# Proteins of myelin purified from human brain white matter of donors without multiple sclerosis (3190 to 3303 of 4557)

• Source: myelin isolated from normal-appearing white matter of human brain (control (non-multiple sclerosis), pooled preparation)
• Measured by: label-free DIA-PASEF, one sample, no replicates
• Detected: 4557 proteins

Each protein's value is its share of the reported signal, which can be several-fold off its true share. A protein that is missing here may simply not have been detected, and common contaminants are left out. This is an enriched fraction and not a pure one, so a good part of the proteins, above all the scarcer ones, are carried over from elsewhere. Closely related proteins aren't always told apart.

{"rank": 3190, "gene_name": "ACTN1", "accession": "P12814", "description": "Alpha-actinin-1", "share (ppm)": 37, "known_location": "cytoplasm and cytoskeleton"}
{"rank": 3191, "gene_name": "AGAP3", "accession": "Q96P47", "description": "Arf-GAP with GTPase, ANK repeat and PH domain-containing protein 3", "share (ppm)": 37, "known_location": "cytoplasm"}
{"rank": 3192, "gene_name": "FASTKD2", "accession": "Q9NYY8", "description": "FAST kinase domain-containing protein 2, mitochondrial", "share (ppm)": 37, "known_location": "mitochondrion"}
{"rank": 3193, "gene_name": "PCDH7", "accession": "O60245", "description": "Protocadherin-7", "share (ppm)": 37, "known_location": "cell membrane"}
{"rank": 3194, "gene_name": "FAF1", "accession": "Q9UNN5", "description": "FAS-associated factor 1", "share (ppm)": 37, "known_location": "nucleus"}
{"rank": 3195, "gene_name": "DOC2A", "accession": "Q14183", "description": "Double C2-like domain-containing protein alpha", "share (ppm)": 37, "known_location": "lysosome and cytoplasmic vesicle"}
{"rank": 3196, "gene_name": "RPAP3", "accession": "Q9H6T3", "description": "RNA polymerase II-associated protein 3", "share (ppm)": 37, "known_location": ""}
{"rank": 3197, "gene_name": "PPM1L", "accession": "Q5SGD2", "description": "Protein phosphatase 1L", "share (ppm)": 37, "known_location": "membrane"}
{"rank": 3198, "gene_name": "IVD", "accession": "P26440", "description": "Isovaleryl-CoA dehydrogenase, mitochondrial", "share (ppm)": 37, "known_location": "mitochondrion"}
{"rank": 3199, "gene_name": "ELP3", "accession": "Q9H9T3", "description": "Elongator complex protein 3", "share (ppm)": 37, "known_location": "cytoplasm and nucleus"}
{"rank": 3200, "gene_name": "DNER", "accession": "Q8NFT8", "description": "Delta and Notch-like epidermal growth factor-related receptor", "share (ppm)": 37, "known_location": "cell membrane"}
{"rank": 3201, "gene_name": "PABPC1L2A", "accession": "Q5JQF8", "description": "Polyadenylate-binding protein 1-like 2", "share (ppm)": 37, "known_location": ""}
{"rank": 3202, "gene_name": "TMOD3", "accession": "Q9NYL9", "description": "Tropomodulin-3", "share (ppm)": 37, "known_location": "cytoplasm and cytoskeleton"}
{"rank": 3203, "gene_name": "BCR", "accession": "P11274", "description": "Breakpoint cluster region protein", "share (ppm)": 37, "known_location": "postsynaptic density and cell projection"}
{"rank": 3204, "gene_name": "HNMT", "accession": "P50135", "description": "Histamine N-methyltransferase", "share (ppm)": 37, "known_location": "cytoplasm"}
{"rank": 3205, "gene_name": "TBC1D7", "accession": "Q9P0N9", "description": "TBC1 domain family member 7", "share (ppm)": 37, "known_location": "lysosome and cytoplasmic vesicle"}
{"rank": 3206, "gene_name": "MRPS28", "accession": "Q9Y2Q9", "description": "Small ribosomal subunit protein bS1m", "share (ppm)": 37, "known_location": "mitochondrion"}
{"rank": 3207, "gene_name": "SLC9A1", "accession": "P19634", "description": "Sodium/hydrogen exchanger 1", "share (ppm)": 37, "known_location": "cell membrane and basolateral cell membrane"}
{"rank": 3208, "gene_name": "DCAKD", "accession": "Q8WVC6", "description": "Dephospho-CoA kinase domain-containing protein", "share (ppm)": 37, "known_location": ""}
{"rank": 3209, "gene_name": "FBXO7", "accession": "Q9Y3I1", "description": "F-box only protein 7", "share (ppm)": 37, "known_location": "cytoplasm and nucleus"}
{"rank": 3210, "gene_name": "VLDLR", "accession": "P98155", "description": "Very low-density lipoprotein receptor", "share (ppm)": 37, "known_location": "cell membrane and membrane"}
{"rank": 3211, "gene_name": "PITPNM1", "accession": "O00562", "description": "Membrane-associated phosphatidylinositol transfer protein 1", "share (ppm)": 37, "known_location": "cytoplasm and Golgi"}
{"rank": 3212, "gene_name": "TBCC", "accession": "Q15814", "description": "Tubulin-specific chaperone C", "share (ppm)": 37, "known_location": "cytoplasm"}
{"rank": 3213, "gene_name": "NDUFAF1", "accession": "Q9Y375", "description": "Complex I intermediate-associated protein 30, mitochondrial", "share (ppm)": 37, "known_location": "mitochondrion"}
{"rank": 3214, "gene_name": "SPRYD4", "accession": "Q8WW59", "description": "SPRY domain-containing protein 4", "share (ppm)": 37, "known_location": ""}
{"rank": 3215, "gene_name": "TMLHE", "accession": "Q9NVH6", "description": "Trimethyllysine dioxygenase, mitochondrial", "share (ppm)": 37, "known_location": "mitochondrion"}
{"rank": 3216, "gene_name": "TAOK1", "accession": "Q7L7X3", "description": "Serine/threonine-protein kinase TAO1", "share (ppm)": 37, "known_location": "cytoplasm"}
{"rank": 3217, "gene_name": "CRADD", "accession": "P78560", "description": "Death domain-containing protein CRADD", "share (ppm)": 37, "known_location": "cytoplasm and nucleus"}
{"rank": 3218, "gene_name": "RAB31", "accession": "Q13636", "description": "Ras-related protein Rab-31", "share (ppm)": 37, "known_location": "Golgi and early endosome"}
{"rank": 3219, "gene_name": "MTPAP", "accession": "Q9NVV4", "description": "Poly(A) RNA polymerase, mitochondrial", "share (ppm)": 37, "known_location": "cytoplasm and mitochondrion"}
{"rank": 3220, "gene_name": "PCSK1N", "accession": "Q9UHG2", "description": "ProSAAS", "share (ppm)": 37, "known_location": "secreted and Golgi"}
{"rank": 3221, "gene_name": "F3", "accession": "P13726", "description": "Tissue factor", "share (ppm)": 37, "known_location": "membrane and secreted"}
{"rank": 3222, "gene_name": "ACBD3", "accession": "Q9H3P7", "description": "Golgi resident protein GCP60", "share (ppm)": 37, "known_location": "Golgi and mitochondrion"}
{"rank": 3223, "gene_name": "PCNA", "accession": "P12004", "description": "Proliferating cell nuclear antigen", "share (ppm)": 37, "known_location": "nucleus"}
{"rank": 3224, "gene_name": "NHERF2", "accession": "Q15599", "description": "Na(+)/H(+) exchange regulatory cofactor NHE-RF2", "share (ppm)": 37, "known_location": "endomembrane system and nucleus"}
{"rank": 3225, "gene_name": "ITGB4", "accession": "P16144", "description": "Integrin beta-4", "share (ppm)": 37, "known_location": "cell membrane and cell junction"}
{"rank": 3226, "gene_name": "KCNA3", "accession": "P22001", "description": "Potassium voltage-gated channel subfamily A member 3", "share (ppm)": 37, "known_location": "cell membrane and cytoplasm"}
{"rank": 3227, "gene_name": "MAP4", "accession": "P27816", "description": "Microtubule-associated protein 4", "share (ppm)": 36, "known_location": "cytoplasm and cytoskeleton"}
{"rank": 3228, "gene_name": "HOOK3", "accession": "Q86VS8", "description": "Protein Hook homolog 3", "share (ppm)": 36, "known_location": "cytoplasm and cytoskeleton"}
{"rank": 3229, "gene_name": "TGFBRAP1", "accession": "Q8WUH2", "description": "Transforming growth factor-beta receptor-associated protein 1", "share (ppm)": 36, "known_location": "cytoplasm and early endosome"}
{"rank": 3230, "gene_name": "NT5C1A", "accession": "Q9BXI3", "description": "Cytosolic 5'-nucleotidase 1A", "share (ppm)": 36, "known_location": "cytoplasm"}
{"rank": 3231, "gene_name": "ABCB8", "accession": "Q9NUT2", "description": "Mitochondrial potassium channel ATP-binding subunit", "share (ppm)": 36, "known_location": "mitochondrion"}
{"rank": 3232, "gene_name": "WDR77", "accession": "Q9BQA1", "description": "Methylosome protein WDR77", "share (ppm)": 36, "known_location": "nucleus and cytoplasm"}
{"rank": 3233, "gene_name": "CMPK2", "accession": "Q5EBM0", "description": "UMP-CMP kinase 2, mitochondrial", "share (ppm)": 36, "known_location": "mitochondrion"}
{"rank": 3234, "gene_name": "RPL35A", "accession": "P18077", "description": "Large ribosomal subunit protein eL33", "share (ppm)": 36, "known_location": "cytoplasm"}
{"rank": 3235, "gene_name": "TPBG", "accession": "Q13641", "description": "Trophoblast glycoprotein", "share (ppm)": 36, "known_location": "cell membrane"}
{"rank": 3236, "gene_name": "SEC14L1", "accession": "Q92503", "description": "SEC14-like protein 1", "share (ppm)": 36, "known_location": "cytoplasm and Golgi"}
{"rank": 3237, "gene_name": "ALG11", "accession": "Q2TAA5", "description": "GDP-Man:Man(3)GlcNAc(2)-PP-Dol alpha-1,2-mannosyltransferase", "share (ppm)": 36, "known_location": "endoplasmic reticulum"}
{"rank": 3238, "gene_name": "RHOQ", "accession": "P17081", "description": "Rho-related GTP-binding protein RhoQ", "share (ppm)": 36, "known_location": "cytoplasm and cell membrane"}
{"rank": 3239, "gene_name": "TRADD", "accession": "Q15628", "description": "Tumor necrosis factor receptor type 1-associated DEATH domain protein", "share (ppm)": 36, "known_location": "nucleus and cytoplasm"}
{"rank": 3240, "gene_name": "STMN4", "accession": "Q9H169", "description": "Stathmin-4", "share (ppm)": 36, "known_location": "Golgi and cell projection"}
{"rank": 3241, "gene_name": "ACSBG1", "accession": "Q96GR2", "description": "Long-chain-fatty-acid--CoA ligase ACSBG1", "share (ppm)": 36, "known_location": "cytoplasm and cytoplasmic vesicle"}
{"rank": 3242, "gene_name": "RUFY1", "accession": "Q96T51", "description": "RUN and FYVE domain-containing protein 1", "share (ppm)": 36, "known_location": "early endosome membrane"}
{"rank": 3243, "gene_name": "SDF2", "accession": "Q99470", "description": "Stromal cell-derived factor 2", "share (ppm)": 36, "known_location": "secreted"}
{"rank": 3244, "gene_name": "GRK2", "accession": "P25098", "description": "Beta-adrenergic receptor kinase 1", "share (ppm)": 36, "known_location": "cytoplasm and cell membrane"}
{"rank": 3245, "gene_name": "UBE2V1", "accession": "Q13404", "description": "Ubiquitin-conjugating enzyme E2 variant 1", "share (ppm)": 36, "known_location": "nucleus"}
{"rank": 3246, "gene_name": "PRODH", "accession": "O43272", "description": "Proline dehydrogenase 1, mitochondrial", "share (ppm)": 36, "known_location": "mitochondrion"}
{"rank": 3247, "gene_name": "WDR35", "accession": "Q9P2L0", "description": "WD repeat-containing protein 35", "share (ppm)": 36, "known_location": "cytoplasm and cytoskeleton"}
{"rank": 3248, "gene_name": "HINT2", "accession": "Q9BX68", "description": "Adenosine 5'-monophosphoramidase HINT2", "share (ppm)": 36, "known_location": "mitochondrion"}
{"rank": 3249, "gene_name": "STT3A", "accession": "P46977", "description": "Dolichyl-diphosphooligosaccharide--protein glycosyltransferase subunit STT3A", "share (ppm)": 36, "known_location": "endoplasmic reticulum"}
{"rank": 3250, "gene_name": "FCGR1A/FCGR1BP", "accession": "P12314", "description": "High affinity immunoglobulin gamma Fc receptor I", "share (ppm)": 36, "known_location": "cell membrane"}
{"rank": 3251, "gene_name": "TMCC2", "accession": "O75069", "description": "Transmembrane and coiled-coil domains protein 2", "share (ppm)": 36, "known_location": "endoplasmic reticulum"}
{"rank": 3252, "gene_name": "FAM3C", "accession": "Q92520", "description": "Protein FAM3C", "share (ppm)": 36, "known_location": "secreted and cytoplasmic vesicle"}
{"rank": 3253, "gene_name": "EDF1", "accession": "O60869", "description": "Endothelial differentiation-related factor 1", "share (ppm)": 36, "known_location": "cytoplasm and nucleus"}
{"rank": 3254, "gene_name": "EPM2AIP1", "accession": "Q7L775", "description": "EPM2A-interacting protein 1", "share (ppm)": 36, "known_location": "endoplasmic reticulum"}
{"rank": 3255, "gene_name": "TANGO2", "accession": "Q6ICL3", "description": "Transport and Golgi organization protein 2 homolog", "share (ppm)": 36, "known_location": "cytoplasm and mitochondrion"}
{"rank": 3256, "gene_name": "ALDH1L1", "accession": "O75891", "description": "Cytosolic 10-formyltetrahydrofolate dehydrogenase", "share (ppm)": 36, "known_location": "cytoplasm and cytosol"}
{"rank": 3257, "gene_name": "LRRC14", "accession": "Q15048", "description": "Leucine-rich repeat-containing protein 14", "share (ppm)": 36, "known_location": "cytoplasm"}
{"rank": 3258, "gene_name": "IGSF21", "accession": "Q96ID5", "description": "Immunoglobulin superfamily member 21", "share (ppm)": 36, "known_location": "postsynaptic cell membrane"}
{"rank": 3259, "gene_name": "ELP2", "accession": "Q6IA86", "description": "Elongator complex protein 2", "share (ppm)": 36, "known_location": "cytoplasm and nucleus"}
{"rank": 3260, "gene_name": "TANC1", "accession": "Q9C0D5", "description": "Protein TANC1", "share (ppm)": 36, "known_location": "postsynaptic density"}
{"rank": 3261, "gene_name": "CCDC92", "accession": "Q53HC0", "description": "Coiled-coil domain-containing protein 92", "share (ppm)": 36, "known_location": "cytoplasm and cytoskeleton"}
{"rank": 3262, "gene_name": "SRP54", "accession": "P61011", "description": "Signal recognition particle subunit SRP54", "share (ppm)": 35, "known_location": "nucleus and cytoplasm"}
{"rank": 3263, "gene_name": "CUL1", "accession": "Q13616", "description": "Cullin-1", "share (ppm)": 35, "known_location": ""}
{"rank": 3264, "gene_name": "DENND1A", "accession": "Q8TEH3", "description": "DENN domain-containing protein 1A", "share (ppm)": 35, "known_location": "cytoplasmic vesicle and clathrin-coated vesicle membrane"}
{"rank": 3265, "gene_name": "TUBG1", "accession": "P23258", "description": "Tubulin gamma-1 chain", "share (ppm)": 35, "known_location": "cytoplasm and cytoskeleton"}
{"rank": 3266, "gene_name": "KIAA0513", "accession": "O60268", "description": "Uncharacterized protein KIAA0513", "share (ppm)": 35, "known_location": "cytoplasm"}
{"rank": 3267, "gene_name": "DMWD", "accession": "Q09019", "description": "Dystrophia myotonica WD repeat-containing protein", "share (ppm)": 35, "known_location": "cytoplasm and nucleus"}
{"rank": 3268, "gene_name": "IGHM", "accession": "P01871", "description": "Immunoglobulin heavy constant mu", "share (ppm)": 35, "known_location": "secreted and cell membrane"}
{"rank": 3269, "gene_name": "CDC34", "accession": "P49427", "description": "Ubiquitin-conjugating enzyme E2 R1", "share (ppm)": 35, "known_location": "cytoplasm and nucleus"}
{"rank": 3270, "gene_name": "BCKDHA", "accession": "P12694", "description": "2-oxoisovalerate dehydrogenase subunit alpha, mitochondrial", "share (ppm)": 35, "known_location": "mitochondrion"}
{"rank": 3271, "gene_name": "MRPL23", "accession": "Q16540", "description": "Large ribosomal subunit protein uL23m", "share (ppm)": 35, "known_location": "mitochondrion"}
{"rank": 3272, "gene_name": "TRIP12", "accession": "Q14669", "description": "E3 ubiquitin-protein ligase TRIP12", "share (ppm)": 35, "known_location": "nucleus and nucleoplasm"}
{"rank": 3273, "gene_name": "PVR", "accession": "P15151", "description": "Poliovirus receptor", "share (ppm)": 35, "known_location": "cell membrane and secreted"}
{"rank": 3274, "gene_name": "SLC22A15", "accession": "Q8IZD6", "description": "Solute carrier family 22 member 15", "share (ppm)": 35, "known_location": "cell membrane"}
{"rank": 3275, "gene_name": "NLGN3", "accession": "Q9NZ94", "description": "Neuroligin-3", "share (ppm)": 35, "known_location": "cell membrane and synapse"}
{"rank": 3276, "gene_name": "RGS6", "accession": "P49758", "description": "Regulator of G-protein signaling 6", "share (ppm)": 35, "known_location": "cytoplasm and cytosol"}
{"rank": 3277, "gene_name": "CLINT1", "accession": "Q14677", "description": "Clathrin interactor 1", "share (ppm)": 35, "known_location": "cytoplasm and perinuclear region"}
{"rank": 3278, "gene_name": "FRY", "accession": "Q5TBA9", "description": "Protein furry homolog", "share (ppm)": 35, "known_location": "cytoplasm and cytoskeleton"}
{"rank": 3279, "gene_name": "PARS2", "accession": "Q7L3T8", "description": "Probable proline--tRNA ligase, mitochondrial", "share (ppm)": 35, "known_location": "mitochondrion"}
{"rank": 3280, "gene_name": "PPFIA1", "accession": "Q13136", "description": "Liprin-alpha-1", "share (ppm)": 35, "known_location": "cytoplasm and cell cortex"}
{"rank": 3281, "gene_name": "PLA2G4C", "accession": "Q9UP65", "description": "Cytosolic phospholipase A2 gamma", "share (ppm)": 35, "known_location": "cell membrane and endoplasmic reticulum"}
{"rank": 3282, "gene_name": "RSU1", "accession": "Q15404", "description": "Ras suppressor protein 1", "share (ppm)": 35, "known_location": ""}
{"rank": 3283, "gene_name": "CLYBL", "accession": "Q8N0X4", "description": "Citramalyl-CoA lyase, mitochondrial", "share (ppm)": 35, "known_location": "mitochondrion"}
{"rank": 3284, "gene_name": "ATG13", "accession": "O75143", "description": "Autophagy-related protein 13", "share (ppm)": 35, "known_location": "cytoplasm and cytosol"}
{"rank": 3285, "gene_name": "WASH6P", "accession": "Q9NQA3", "description": "WAS protein family homolog 6", "share (ppm)": 35, "known_location": "early endosome membrane and recycling endosome membrane"}
{"rank": 3286, "gene_name": "ATXN2L", "accession": "Q8WWM7", "description": "Ataxin-2-like protein", "share (ppm)": 35, "known_location": "membrane and cytoplasm"}
{"rank": 3287, "gene_name": "OTULIN", "accession": "Q96BN8", "description": "Ubiquitin thioesterase otulin", "share (ppm)": 35, "known_location": "cytoplasm"}
{"rank": 3288, "gene_name": "SYT12", "accession": "Q8IV01", "description": "Synaptotagmin-12", "share (ppm)": 35, "known_location": "cytoplasmic vesicle and secretory vesicle"}
{"rank": 3289, "gene_name": "CIAO3", "accession": "Q9H6Q4", "description": "Cytosolic iron-sulfur assembly component 3", "share (ppm)": 35, "known_location": ""}
{"rank": 3290, "gene_name": "BLTP3B", "accession": "A0JNW5", "description": "Bridge-like lipid transfer protein family member 3B", "share (ppm)": 35, "known_location": "cytoplasm and cytosol"}
{"rank": 3291, "gene_name": "RIC8B", "accession": "Q9NVN3", "description": "Chaperone Ric-8B", "share (ppm)": 35, "known_location": "cytoplasm and cell cortex"}
{"rank": 3292, "gene_name": "PRRT2", "accession": "Q7Z6L0", "description": "Proline-rich transmembrane protein 2", "share (ppm)": 35, "known_location": "cell membrane and presynaptic cell membrane"}
{"rank": 3293, "gene_name": "PDLIM5", "accession": "Q96HC4", "description": "PDZ and LIM domain protein 5", "share (ppm)": 35, "known_location": "postsynaptic density and presynapse"}
{"rank": 3294, "gene_name": "TNFAIP8L3", "accession": "Q5GJ75", "description": "Tumor necrosis factor alpha-induced protein 8-like protein 3", "share (ppm)": 35, "known_location": "cytoplasm and cell membrane"}
{"rank": 3295, "gene_name": "RAB11FIP2", "accession": "Q7L804", "description": "Rab11 family-interacting protein 2", "share (ppm)": 35, "known_location": "cell projection and phagocytic cup"}
{"rank": 3296, "gene_name": "MRPL49", "accession": "Q13405", "description": "Large ribosomal subunit protein mL49", "share (ppm)": 35, "known_location": "mitochondrion"}
{"rank": 3297, "gene_name": "MRPL15", "accession": "Q9P015", "description": "Large ribosomal subunit protein uL15m", "share (ppm)": 35, "known_location": "mitochondrion"}
{"rank": 3298, "gene_name": "SHMT1", "accession": "P34896", "description": "Serine hydroxymethyltransferase, cytosolic", "share (ppm)": 35, "known_location": "cytoplasm"}
{"rank": 3299, "gene_name": "PLD2", "accession": "O14939", "description": "Phospholipase D2", "share (ppm)": 35, "known_location": "cell membrane"}
{"rank": 3300, "gene_name": "MLYCD", "accession": "O95822", "description": "Malonyl-CoA decarboxylase, mitochondrial", "share (ppm)": 35, "known_location": "cytoplasm and mitochondrion"}
{"rank": 3301, "gene_name": "ARRB2", "accession": "P32121", "description": "Beta-arrestin-2", "share (ppm)": 35, "known_location": "cytoplasm and nucleus"}
{"rank": 3302, "gene_name": "HDAC4", "accession": "P56524", "description": "Histone deacetylase 4", "share (ppm)": 35, "known_location": "nucleus and cytoplasm"}
{"rank": 3303, "gene_name": "SERAC1", "accession": "Q96JX3", "description": "Protein SERAC1", "share (ppm)": 35, "known_location": "mitochondrion and endoplasmic reticulum"}